**Neurospora crassa NCU04130 (Acylase ACY 1)**

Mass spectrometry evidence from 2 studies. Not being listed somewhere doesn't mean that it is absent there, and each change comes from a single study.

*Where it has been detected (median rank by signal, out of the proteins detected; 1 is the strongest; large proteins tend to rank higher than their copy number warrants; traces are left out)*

  cultured cells; no. 1500 of 3600 (1 study)
  mycelium; no. 1700 of 3600 (1 study)
  conidia; no. 1900 of 3600 (1 study)